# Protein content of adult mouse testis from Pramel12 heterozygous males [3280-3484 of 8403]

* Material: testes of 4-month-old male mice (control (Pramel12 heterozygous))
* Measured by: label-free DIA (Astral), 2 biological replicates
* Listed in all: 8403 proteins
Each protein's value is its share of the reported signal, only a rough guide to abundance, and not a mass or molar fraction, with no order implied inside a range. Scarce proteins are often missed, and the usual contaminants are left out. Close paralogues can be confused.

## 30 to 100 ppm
Aasdhppt; Abcb8; Acot2; Akap8; Alg5; Anapc1; Ankfy1; Aqr; Arhgef1; Arl6ip5; As3mt; Brap; Brat1; Bri3bp; Calcoco1; Catspere; Cavin3; Ccdc47; Cd151; Cep131; Cep43; Cers2; Ces2c.
Cfdp1; Chmp1a; Chmp6; Chmp7; Chtop; Clk3; Cnot11; Cnot9; Coq7; Cox17; Cryl1; Cryzl1; Dap; Dcaf5; Ddx3x; Derl2; Dhx29; Dkc1; Dmrt1; Dnaja3; Dohh; Dusp3; Dvl1.
Dvl2; Dync2i1; Dynlrb1; Elac2; Emc3; Emc8; Eml4; Entpd5; Eps8; Etnk1; Eurl; Exoc5; Exoc8; Fank1; Fbxo21; Fdft1; Fhip2a; Flcn; Focad; Gatad2a; Gfm1; Gm11992; Gna14.
Golga3; Gtf2b; Gtf2h3; Gyg1; H2-K1; Hgsnat; Hirip3; Hras; Ighm; Inpp5k; Ints5; Iqcd; Itgav; Klhl2; Knstrn; Krt19; Larp4; Lgmn; Lims1; Lin7a; Man2b1; Maoa; Mapkapk2.
Mapkbp1; Mcat; Mcm4; Meaf6; Mecr; Mgll; Mia2; Morc3; Mrps9; Msrb3; Mtnd4; Necap1; Nmral1; Nqo1; Nrbp1; Nup37; Oard1; Pde12; Pdlim5; Pdlim7; Pdp1; Pdxk; Pgghg.
Phf10; Pick1; Pip4p1; Pithd1; Pitpnb; Plekho2; Plrg1; Pnpt1; Poldip2; Polr2l; Pon2; Ppp1r12a; Prkag2; Prrc2c; Ptpn13; Purb; Pus10; Rab3gap1; Rabgef1; Rabl2; Rbks; Rft1; Rif1.
rp9; Rpgrip1; Rras; Rtn4ip1; Rwdd4; Saal1; Sart1; Scpep1; Senp3; Serinc3; Serpinf2; Setx; Sgpl1; Sh3kbp1; Shtn1; Slc35b3; Slc47a2; Slc4a1; Smap; Smarcc1; Smarcd2; Smc6; Smpd2.
Smpd4; Sms; Sorbs1; Strn; Taf6; Taf9; Tars2; Tasor; Tbc1d10b; Tekt1; Tex2; Thnsl2; Tmco1; Tmem41b; Tmem43; Tprg1l; Tprn; Trappc12; Trim69; Tsfm; Tssk4; Ttc38; Tubg1.
Ube2g1; Ubqln3; Ubr1; Ubr2; Use1; Usp15; Usp2; Usp8; Vamp4; Vps35l; Vps36; Vps45; Wasf2; Wdr41; Wdtc1; Wrn; Yif1b; Zfpl1; Znf326; Znrf2; Znrf4.